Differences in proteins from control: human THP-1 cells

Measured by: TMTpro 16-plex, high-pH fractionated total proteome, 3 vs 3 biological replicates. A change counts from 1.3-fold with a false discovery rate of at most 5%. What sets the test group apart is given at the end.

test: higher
gene	name	fold	same direction in
CLK1	Dual specificity protein kinase CLK1	5.3x	3/3
CCND3	G1/S-specific cyclin-D3	2.4x	3/3
SCRN2	Secernin-2	1.9x	3/3
PROSER1	Proline and serine-rich protein 1	1.9x	3/3
RAP1GAP2	Rap1 GTPase-activating protein 2	1.7x	3/3
SOD1	Superoxide dismutase [Cu-Zn]	1.7x	3/3
EPDR1	Mammalian ependymin-related protein 1	1.7x	3/3
CDK4	Cyclin-dependent kinase 4	1.5x	3/3
TK1	Thymidine kinase, cytosolic	1.5x	3/3
CLK3	Dual specificity protein kinase CLK3	1.5x	3/3
H2BC21	Histone H2B type 2-E	1.5x	3/3
DDB2	DNA damage-binding protein 2	1.4x	3/3
CHMP2A	Charged multivesicular body protein 2a	1.4x	3/3
TOP2A	DNA topoisomerase 2-alpha	1.3x	3/3
BLM	RecQ-like DNA helicase BLM	1.3x	3/3
SF3B4	Splicing factor 3B subunit 4	1.3x	3/3
FANCD2	Fanconi anemia group D2 protein	1.3x	3/3
SRR	Serine racemase	1.3x	3/3
ASF1B	Histone chaperone ASF1B	1.3x	3/3

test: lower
gene	protein name	fold	same direction in
DENND4C	DENN domain-containing protein 4C	4.9x	3/3
TCEAL4	Transcription elongation factor A protein-like 4	2.3x	3/3
B3GNT7	UDP-GlcNAc:betaGal beta-1,3-N-acetylglucosaminyltransferase 7	2.2x	3/3
CHI3L1	Chitinase-3-like protein 1	1.9x	3/3
SLC7A11	Cystine/glutamate transporter	1.9x	3/3
NCALD	Neurocalcin-delta	1.7x	3/3
POMP	Proteasome maturation protein	1.6x	3/3
ACP3	Prostatic acid phosphatase	1.6x	3/3
CST3	Cystatin-C	1.6x	3/3
PPP1R27	Protein phosphatase 1 regulatory subunit 27	1.5x	3/3
QSOX1	Sulfhydryl oxidase 1	1.4x	3/3
S100A9	Protein S100-A9	1.4x	3/3
RET	Proto-oncogene tyrosine-protein kinase receptor Ret	1.4x	3/3
RARA	Retinoic acid receptor alpha	1.4x	3/3
SRGN	Serglycin	1.3x	3/3
S100A8	Protein S100-A8	1.3x	3/3
ITGAL	Integrin alpha-L	1.3x	3/3

What differed: DYRK1A inhibitor SM13797 (24 h) vs DMSO. DYRK1A is a dual-specificity kinase that phosphorylates D-type cyclins, targeting them for degradation, and has been implicated in restraining proliferation in haematopoietic cells. Human THP-1 acute myeloid leukaemia cells were exposed for 24 hours to 3 µM SM13797, a selective DYRK1A inhibitor, or to DMSO vehicle. Whole-cell proteomes were compared by TMT-labelled mass spectrometry.

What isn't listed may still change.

Cyclin D3 and its partner CDK4 rise together with S-phase and DNA replication or repair proteins (TK1, TOP2A, ASF1B, BLM, FANCD2), consistent with relief of DYRK1A's brake on G1/S progression. Myeloid and secreted proteins such as S100A8, S100A9, cystatin-C, serglycin and CHI3L1 decrease modestly. CLK1 and CLK3, kinases related to DYRK1A, go up; this could reflect off-target engagement by the compound.